# Bordetella pertussis BP3328 (Aminoglycoside phosphotransferase domain-containing protein)

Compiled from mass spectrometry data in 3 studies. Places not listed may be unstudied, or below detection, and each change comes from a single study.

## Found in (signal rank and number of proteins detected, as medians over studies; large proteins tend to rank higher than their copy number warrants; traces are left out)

cultured cells [no. 920 of 1900 (2 studies, 800 to 1000)]

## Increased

Bordetella pertussis Tohama I cultured in Steiner-Scholte medium | hfq deletion vs wild type, both in iron-depleted medium | 4.9-fold (n=4)
Bordetella pertussis Tohama I cultured in Steiner-Scholte medium | iron-depleted vs iron-replete medium, hfq mutant | 5.6-fold (n=4)